Title: Amuc_0204, Sodium ion-translocating decarboxylase, beta subunit in Akkermansia muciniphila [B2UM99]

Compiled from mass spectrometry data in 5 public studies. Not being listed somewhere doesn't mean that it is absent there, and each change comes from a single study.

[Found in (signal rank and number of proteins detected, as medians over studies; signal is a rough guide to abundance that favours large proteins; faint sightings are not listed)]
- cultured cells  #240 of 710 (3 studies, 220 to 260)
- feces (Mus musculus with Bacteroides caecimuris with Akkermansia muciniphila)  #1200 of 3900 (1 study)

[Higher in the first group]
- added Akkermansia muciniphila vs Bacteroides caecimuris alone, in control mice [feces of gnotobiotic mice colonized with Bacteroides caecimuris]: quantified only in wild type, +Akkermansia (n=6)
- added Akkermansia muciniphila vs Bacteroides caecimuris alone, in Hsp60-deleted mice [feces of gnotobiotic mice colonized with Bacteroides caecimuris]: quantified only in Hsp60 deletion, +Akkermansia (n=6)

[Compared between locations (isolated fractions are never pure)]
- extracellular vesicles vs EV-free supernatant [secreted fractions of Akkermansia muciniphila culture medium]: quantified only in Extracellular vesicles (n=3)